# Coumaroylagmatine

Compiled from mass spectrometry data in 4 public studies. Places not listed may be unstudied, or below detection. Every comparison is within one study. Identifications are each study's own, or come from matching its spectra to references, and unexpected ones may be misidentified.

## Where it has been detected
plant tissue (Aconitum carmichaelii) [1 study]
plant tissue (Albizia julibrissin) [1 study]
plant tissue (Clematis chinensis) [1 study]
plant tissue (Coptis chinensis) [1 study]
plant tissue (Erythrina variegata) [1 study]
plant tissue (Euonymus alatus) [1 study]
plant tissue (Lycium chinense) [1 study]
plant tissue (Pinellia ternata) [1 study]
plant tissue (Selaginella moellendorffii) [1 study]
fruit core (Solanum lycopersicum) [1 study]
seedling (Solanum lycopersicum) [1 study]
grain (Triticum aestivum) [1 study]
soil (microbial community) [1 study]